Title: RAB2B (RAB2B, member RAS oncogene family) in Felis catus [A0ABI7XNP4]

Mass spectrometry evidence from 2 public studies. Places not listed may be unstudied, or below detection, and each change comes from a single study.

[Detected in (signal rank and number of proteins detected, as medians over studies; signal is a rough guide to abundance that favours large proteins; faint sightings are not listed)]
brain [no. 380 of 1300 (1 study)]
renal medulla [no. 830 of 2400 (1 study)]
renal cortex [no. 870 of 2600 (1 study)]